Camk2b Calcium/calmodulin-dependent protein kinase type II subunit beta in Mus musculus

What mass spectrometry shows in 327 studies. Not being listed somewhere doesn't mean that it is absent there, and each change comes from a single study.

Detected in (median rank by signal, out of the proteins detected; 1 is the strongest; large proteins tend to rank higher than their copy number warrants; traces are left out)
  cultured hippocampal neurons [no. 18 of 4400 (1 study)]
  hippocampal graft (Homo sapiens with Mus musculus) [no. 52 of 7600 (1 study)]
  dentate gyrus granule cell layer [no. 49 of 3700 (1 study)]
  hippocampal CA pyramidal cell layer [no. 50 of 3800 (1 study)]
  mixed forebrain culture [no. 51 of 3300 (1 study)]
  cortico-hippocampal neurons [no. 58 of 3800 (1 study)]
  dentate gyrus [no. 60 of 3800 (2 studies, 14 to 110)]
  Purkinje cells [no. 51 of 2600 (1 study)]
  hippocampal neurons [no. 90 of 7300 (2 studies, 21 to 160)]
  striatum [no. 95 of 4700 (11 studies, middle half 66 to 140)]
  cerebral cortex [no. 99 of 4400 (16 studies, middle half 68 to 160)]
  hippocampus [no. 100 of 4100 (49 studies, middle half 60 to 140)]
  thalamus [no. 130 of 5200 (2 studies, 100 to 160)]
  cortex [no. 95 of 2500 (5 studies, 34 to 2400)]
  primary neurons [no. 130 of 5000 (2 studies, 86 to 180)]
  olfactory bulb [no. 120 of 3600 (3 studies, 120 to 330)]
  frontal cortex [no. 140 of 4200 (3 studies, 120 to 210)]
  prefrontal cortex [no. 160 of 5600 (4 studies, 24 to 280)]
  brain [no. 150 of 4400 (48 studies, middle half 94 to 220)]
  circle of Willis [no. 150 of 4000 (1 study)]
  ventral tegmental area [no. 140 of 3200 (1 study)]
  brainstem [no. 180 of 5000 (2 studies, 99 to 260)]
  cerebellum [no. 160 of 3500 (12 studies, middle half 120 to 210)]
  motor cortex [no. 140 of 2100 (1 study)]
  caudate putamen [no. 120 of 1500 (1 study)]
  cortical neurons (Mus musculus with West Nile virus) [no. 220 of 4800 (1 study)]
  medial prefrontal cortex [no. 160 of 2400 (1 study)]
  hypothalamus [no. 210 of 3900 (9 studies, middle half 94 to 230)]
  forebrain [no. 240 of 4700 (2 studies, 150 to 340)]
  hippocampal slice culture [no. 150 of 1800 (1 study)]
  cortical neurons [no. 260 of 4900 (9 studies, middle half 86 to 970)]
  suprachiasmatic nucleus [no. 160 of 1500 (1 study)]
  corpus callosum [no. 340 of 5100 (2 studies, 84 to 590)]
  medial forebrain bundle [no. 190 of 1500 (1 study)]
  nucleus accumbens [no. 210 of 1700 (4 studies, 140 to 1400)]
  muscle [no. 300 of 3500 (1 study)]
  spinal cord [no. 300 of 3300 (6 studies, 84 to 700)]
  quadriceps muscle [no. 310 of 3100 (3 studies, 290 to 430)]
  ventral mesencephalon [no. 230 of 1500 (1 study)]
  rectus femoris muscle [no. 420 of 2700 (1 study)]
  neural stem cells [no. 450 of 2700 (2 studies, 340 to 550)]
  neural retina [no. 680 of 6200 (2 studies, 290 to 1100)]
  spinal cord neural stem cells [no. 640 of 5400 (1 study)]
  diaphragm [no. 690 of 6100 (1 study)]
  pancreatic islets [no. 680 of 5700 (6 studies, 270 to 1500)]
  gastrocnemius muscle [no. 540 of 3400 (4 studies, 400 to 1400)]
  forebrain excitatory neurons [no. 680 of 4700 (1 study)]
  tibialis anterior muscle [no. 440 of 2000 (3 studies, 420 to 680)]
  skeletal muscle [no. 610 of 3200 (14 studies, middle half 460 to 1000)]
  cortical cultures (Mus musculus with Human alphaherpesvirus 1) [no. 760 of 4100 (1 study)]
  sciatic nerve [no. 750 of 3900 (2 studies, 670 to 830)]
  retina [no. 780 of 3800 (14 studies, middle half 620 to 880)]
  cortical cultures [no. 840 of 4200 (1 study)]
  soleus muscle [no. 880 of 3500 (4 studies, 840 to 1100)]
  cerebrospinal fluid [no. 690 of 2100 (2 studies, 580 to 810)]
  triceps brachii muscle [no. 690 of 2000 (1 study)]
  lung tumor [no. 1000 of 4400 (1 study)]
  cerebral microvessels [no. 770 of 2300 (1 study)]
  astrocytes [no. 1400 of 6800 (2 studies, 630 to 2100)]
  neuroblastoma tumor [no. 1500 of 8200 (2 studies, 1400 to 1600)]
  skeletal muscle fibers [no. 690 of 1500 (3 studies, 330 to 840)]
  spinal cord stem cell cultures [no. 1300 of 4900 (1 study)]
  extensor digitorum longus muscle [no. 780 of 1600 (1 study)]
  cortical projection neurons [no. 760 of 1400 (1 study)]
  MIN6 cells [no. 1600 of 5600 (2 studies, 940 to 2200)]
  colon [no. 2100 of 9400 (2 studies, 1500 to 2600)]
  neocortex [no. 1600 of 5100 (1 study)]
  flexor digitorum brevis muscle [no. 920 of 1700 (1 study)]
  muscle-tendon junction [no. 1500 of 3400 (1 study)]
  bone marrow [no. 1300 of 2600 (1 study)]
  small cell lung cancer cells [no. 2000 of 5700 (1 study)]
  brain endothelial cells [no. 2100 of 5500 (3 studies, 1700 to 3000)]
  embryonic cerebral cortex [no. 2300 of 6200 (2 studies, 1200 to 3400)]
  microglia [no. 2300 of 5500 (4 studies, 900 to 3300)]
  inhibitory forebrain neurons [no. 2000 of 3800 (1 study)]
  colon (Mus musculus with Citrobacter rodentium) [no. 2400 of 4700 (1 study)]
  neural progenitor cells [no. 2300 of 4600 (2 studies, 430 to 4300)]
  midbrain [no. 2900 of 5100 (1 study)]
  liver [no. 3300 of 6400 (4 studies, 950 to 5500)]
  gastruloids [no. 3000 of 5000 (1 study)]
  Paneth cells [no. 3000 of 4600 (1 study)]
  Paneth cells (Mus musculus with Salmonella enterica) [no. 3000 of 4600 (1 study)]
  cultured microglia [no. 3800 of 7000 (1 study)]
  embryonic stem cells [no. 3600 of 5900 (4 studies, 2500 to 4800)]

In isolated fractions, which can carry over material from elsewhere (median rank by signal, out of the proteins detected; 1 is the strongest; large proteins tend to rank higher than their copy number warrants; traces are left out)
  inferior colliculus, synaptosome-enriched P2 fraction [no. 16 of 4700 (1 study)]
  hippocampus, synaptic membranes [no. 32 of 2900 (1 study)]
  prefrontal cortex, synaptic membranes [no. 34 of 3100 (1 study)]
  striatum, synaptosomes [no. 70 of 7800 (1 study)]
  cerebral cortex, synaptic membranes [no. 31 of 1100 (1 study)]
  cerebral cortex, cytosol [no. 86 of 8200 (1 study)]
  brain, pericentric heterochromatin [no. 57 of 2800 (1 study)]
  hippocampus, cytosol [no. 95 of 7800 (1 study)]
  brain, RNA-bound proteins (XRNAX) [no. 28 of 670 (1 study)]
  spinal cord, insoluble fraction [no. 77 of 3800 (1 study)]
  cortical neurons, membranes [no. 55 of 1900 (1 study)]
  brain, synaptoneurosomes [no. 86 of 4300 (1 study)]
  striatum, synaptic membranes [no. 75 of 2700 (2 studies, 31 to 120)]
  cerebral cortex, synaptosomes [no. 110 of 4800 (3 studies, 34 to 110)]
  brain, synaptic vesicles [no. 89 of 3100 (1 study)]
  hippocampus, synaptosomes [no. 100 of 3900 (6 studies, 29 to 180)]
  cortical neuron neurites, neurites [no. 110 of 4500 (1 study)]
  brain and spinal cord, myelin [no. 110 of 4400 (1 study)]
  cortical neuron soma, soma [no. 130 of 5800 (1 study)]
  cerebral cortex, synaptoneurosomes [no. 130 of 5500 (2 studies, 110 to 150)]
  synaptosomes [no. 86 of 2300 (2 studies, 75 to 98)]
  cerebellum, synaptic membranes [no. 110 of 3000 (1 study)]
  hippocampus, FACS-sorted mossy fiber synaptosomes [no. 99 of 2400 (1 study)]
  forebrain, integral membranes [no. 92 of 1900 (1 study)]
  brain, mitochondria [no. 110 of 2700 (2 studies, 100 to 120)]
  striatum, extracellular vesicles [no. 64 of 790 (1 study)]
  hippocampus, autophagic vesicles [no. 100 of 1800 (1 study)]
  brain, nucleus [no. 130 of 3100 (1 study)]
  brain, membranes [no. 180 of 3900 (3 studies, 79 to 190)]
  cortical neurons, axons [no. 100 of 1100 (1 study)]
  striatum synaptosomes, synaptosomes [no. 160 of 2500 (1 study)]
  hippocampus, P2 membrane fraction [no. 180 of 2900 (1 study)]
  hippocampus, plaque penumbra 2 [no. 81 of 440 (1 study)]
  brain, amyloid plaques [no. 100 of 610 (1 study)]
  striatum, crude synaptosomes [no. 120 of 830 (1 study)]
  brain, myelin [no. 160 of 1300 (2 studies)]
  brain, synaptosomes [no. 200 of 1800 (1 study)]
  frontal cortex, synaptosomes [no. 300 of 3100 (1 study)]
  striatum, synaptic mitochondria [no. 180 of 1000 (1 study)]
  cerebellar neurons, axons [no. 190 of 1100 (1 study)]
  brain, extracellular vesicles [no. 240 of 1700 (4 studies, 160 to 340)]
  skeletal muscle, integral membranes [no. 270 of 1100 (1 study)]
  forebrain excitatory neurons, nucleus [no. 500 of 2100 (1 study)]
  gastrocnemius muscle, soluble fraction [no. 1100 of 4300 (1 study)]
  brain microvessels, microvascular fragments [no. 2700 of 9100 (1 study)]

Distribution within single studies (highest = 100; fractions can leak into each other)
  telencephalon 100, cerebellum 71, skeletal muscle 22, heart 19, down to kidney 10
  brain 100, liver 15, kidney 14
  cultured microglia 100, microglia 28, BV-2 cells 2
  hippocampus 100, cerebral cortex 92, cerebellum 47
  brain 100, liver 10, kidney 8
  brain 100, skeletal muscle 20, heart 1, large intestine 1, down to stomach 1

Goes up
  brain of C57BL/6J mice | 4 weeks vs 1 week of age | 1.7-fold (n=9)
  mouse EPP2 pancreatic cancer cells with doxycycline-induced Cas9 | 50 nM rapamycin (40 h) vs DMSO in Ctu1 knockout cells | 1.5-fold (n=5)
  NP-40 soluble fraction of left ventricles of 14-17 week old mice | Rbm20 knockout vs wild type | 1.6-fold (n=4)
  neocortex lysate of CD-1 mice | E15.5 vs E14 | 2.5-fold (n=3)
  neocortex lysate of CD-1 mice | P0 vs E17 | 1.8-fold (n=3)
  polysome fraction from neocortex of CD-1 mice | E17 vs E15.5 | 1.9-fold (n=3)
  laser-microdissected type I fibers of soleus and tibialis anterior muscle from mice | homozygous R349P desmin knock-in vs wild type, type I fibers | 2-fold (n=3)

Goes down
  CD19+ B cells sorted from lymph nodes of adult C57BL/6 mice | LPS and IL-4 (24 h) vs naive | 1.7-fold (n=3)
  B cells purified from lymph nodes of adult C57BL/6 mice | anti-CD40 + IL-4 (40 h) vs naive | 9.6-fold (n=3)
  B cells purified from lymph nodes of adult C57BL/6 mice | anti-IgM (40 h) vs naive | 2.2-fold (n=3)
  B cells purified from lymph nodes of adult C57BL/6 mice | anti-IgM + anti-CD40 (40 h) vs naive | 2.7-fold (n=3)
  B cells purified from lymph nodes of adult C57BL/6 mice | anti-IgM + anti-CD40 + IL-4 (40 h) vs naive | 2.8-fold (n=3)
  cerebellum of adult mice | insulin glargine vs vehicle, in Atm knockout | 1.5-fold (n=3)
  EpCAM+ colonic epithelial cells sorted from distal colon of C57BL/6 mice | C. rodentium-attached vs non-attached cells, wild-type infection at 6 dpi | 1.6-fold (n=3)
  mouse embryonic stem cells (E14TG2a) differentiated towards epiblast-like cells | 48 h of epiblast-like cell induction vs untreated | 2.6-fold (n=4)
  mouse embryonic stem cell-derived gastruloids | 48 h vs 0 h | 1.9-fold (n=3)
  heart tissue of mice | heterozygous Chchd10 mutant knock-in vs wild type | 1.4-fold (n=4)
  intestinal epithelial cells isolated from the colon of mice | wild-type Citrobacter rodentium infection vs uninfected | 1.4-fold (n=2)
  oocytes isolated from mouse ovaries | postnatal day 5 vs day 2 | 2.7-fold (n=6)
  right ventricle of mice | Pkp2 conditional knockout vs control | 1.6-fold (n=5)
  back skin of adult mice | imiquimod with vehicle gel vs vehicle gel only | 1.5-fold (n=6)

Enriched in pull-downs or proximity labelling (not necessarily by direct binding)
  brain tissue of wild-type and R6/2 Huntington's disease model mice, co-immunoprecipitation | anti-RBM5 rabbit antibody pull-down vs no-antibody control, wild type | 3.2-fold (n=4)
  brain tissue of wild-type and R6/2 Huntington's disease model mice, co-immunoprecipitation | anti-RBM5 mouse antibody pull-down vs no-antibody control, R6/2 model | 2.6-fold (n=4)
  pull-downs with anti-gephyrin or control binders from cortex and hippocampus lysates of adult C57BL/6J mice vs pull-downs with control IgG from cortex and hippocampus lysates of adult C57BL/6J mice | anti-gephyrin antibody 3B11 pull-down vs control IgG pull-down | 11-fold (n=3, technical repeats)
  pull-downs with anti-gephyrin or control binders from cortex and hippocampus lysates of adult C57BL/6J mice | anti-gephyrin DARPin-hFc 27F3 pull-down vs control DARPin E3_5-hFc pull-down | 20-fold (n=3, technical repeats)
  pull-downs with anti-gephyrin or control binders from cortex and hippocampus lysates of adult C57BL/6J mice | anti-gephyrin DARPin-hFc 27G2 pull-down vs control DARPin E3_5-hFc pull-down | 37-fold (n=3, technical repeats)
  immunoprecipitates from brain hemispheres of newborn (P0) mice | anti-MYT1L pull-down vs IgG control, in wild-type mice | 4.4-fold (n=3)
  immunoprecipitates from brain hemispheres of newborn (P0) mice | anti-MYT1L pull-down vs IgG control, in heterozygous Myt1l mutant mice | 5.7-fold (n=3)
  immunoprecipitates from brain hemispheres of newborn (P0) mice | anti-MYT1L pull-down vs IgG control, in homozygous Myt1l mutant mice | 5-fold (n=3)
  anti-14-3-3θ pull-downs from cortex of 3-month-old mice vs rabbit IgG control pull-downs from cortex of 3-month-old mice | anti-14-3-3θ pull-down vs rabbit IgG pull-down in Cre control mice | 31-fold (n=12)
  co-immunoprecipitates from cultured mouse hippocampal neurons (DIV 20) | alpha-adducin pull-down vs control IgG | quantified only in adducin bait (n=2)
  anti-FLAG pull-downs from hippocampus of P150 mice | PSD95-FLAG pull-down vs no-FLAG control | 21-fold (n=3)
  streptavidin pull-downs from sternocleidomastoid muscle of biotin-injected mice | neurofascin-155-TurboID proximity labelling vs no-TurboID control | quantified only in Nfasc-TurboID (n=2)

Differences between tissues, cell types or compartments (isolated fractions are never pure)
  Mus musculus brain | MDVs vs parental mitochondria, PINK1 wild-type | 11-fold lower (n=3)
  Mus musculus brain | MDVs vs parental mitochondria, PINK1 knockout | 10-fold lower (n=3)
  Mus musculus | brain capillary fraction vs whole brain lysate | 12-fold lower (n=4)
  Mus musculus | isolated brain endothelial cells vs full brain tissue | 13-fold lower (n=4)
  Mus musculus synaptic membranes | cerebellum vs hippocampus, males | 1.8-fold lower (n=4)
  Mus musculus | GFP-positive interneurons vs GFP-negative cells, both sham | 3-fold higher (n=6)
  Mus musculus | kidney vs brain | 7.1-fold lower (n=2)
  Mus musculus | kidney vs brain | 12-fold lower (n=2)
  Mus musculus | liver vs brain | 6.6-fold lower (n=2)
  Mus musculus | liver vs brain | 9.6-fold lower (n=2)
  Mus musculus | telencephalon vs cerebellum | 1.4-fold higher (n=4)

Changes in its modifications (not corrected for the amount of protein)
  S315 phosphorylation (P28652): cultured hippocampal neurons from mouse embryos (DIV21) | high KCl (56 mM, 5 min) vs low KCl (5.6 mM, 5 min) | 2-fold higher (n=4)
  S358 phosphorylation (P28652): cultured hippocampal neurons from mouse embryos (DIV21) | high KCl (56 mM, 5 min) vs low KCl (5.6 mM, 5 min) | 2.8-fold higher (n=4)
  S363 phosphorylation (P28652): hippocampus of adult male C57BL/6N mice | pilocarpine-induced status epilepticus vs mock treatment, both 24 h after, diazepam given to both | 1.8-fold higher (n=4)
  S363+S367 phosphorylation (P28652): cortex of 4-6 week-old mice | TrkC D240A;D242A knock-in vs wild type | 1.4-fold higher (n=4)
  S367 phosphorylation (P28652): Erk1-knockout, Erk2-null mouse embryonic stem cells expressing analogue-sensitive Erk2 Q103A and inducible cRAF-ErT2 | 4OHT induction of cRAF-ErT2 (2 h) vs non-induced, both with DMSO | 2.4-fold higher (n=3)
  S367 phosphorylation (P28652): hippocampus of adult male C57BL/6N mice | pilocarpine-induced status epilepticus vs mock treatment, both 4 h after, diazepam given to both | 1.3-fold higher (n=4)
  S371 phosphorylation (P28652): cultured hippocampal neurons from mouse embryos (DIV21) | high KCl (56 mM, 5 min) vs low KCl (5.6 mM, 5 min) | 1.7-fold higher (n=4)
  S397 phosphorylation (P28652): striatum of mice | high dose SKF vs low dose SKF | 140-fold lower (n=4)
  T254 phosphorylation (P28652): hippocampus of adult male C57BL/6N mice | pilocarpine-induced status epilepticus vs mock treatment, both 4 h after, diazepam given to both | 1.4-fold higher (n=4)
  T287 phosphorylation (P28652): Erk1-knockout, Erk2-null mouse embryonic stem cells expressing analogue-sensitive Erk2 Q103A and inducible cRAF-ErT2 | 4OHT induction of cRAF-ErT2 (2 h) vs non-induced, both with DMSO | 1.7-fold higher (n=3)
  T366 phosphorylation (P28652): hippocampus of adult male C57BL/6N mice | pilocarpine-induced status epilepticus vs mock treatment, both 4 h after, diazepam given to both | 1.3-fold higher (n=4)
  T381 phosphorylation (P28652): hippocampus of adult male C57BL/6N mice | pilocarpine-induced status epilepticus vs mock treatment, both 4 h after, diazepam given to both | 1.4-fold lower (n=4)
  T382 phosphorylation (P28652): hippocampus of adult male C57BL/6N mice | pilocarpine-induced status epilepticus vs mock treatment, 4 h, both given diazepam | 9.7-fold higher (n=4)
  T382 phosphorylation (P28652): hippocampus of adult male C57BL/6N mice | pilocarpine-induced status epilepticus vs mock treatment, 24 h, both given diazepam | 12-fold higher (n=4)
  T400 phosphorylation (P28652): brain (anterior left hemisphere) of mice | P301S (PS19) tauopathy model vs wild type | 2.3-fold lower (n=4)
  T516 phosphorylation (P28652): cultured hippocampal neurons from mouse embryos (DIV21) | high KCl (56 mM, 5 min) vs low KCl (5.6 mM, 5 min) | 2.3-fold higher (n=4)
  Y17 phosphorylation (P28652): hippocampus of adult male C57BL/6N mice | pilocarpine-induced status epilepticus vs mock treatment, both 24 h after, diazepam given to both | 2-fold higher (n=4)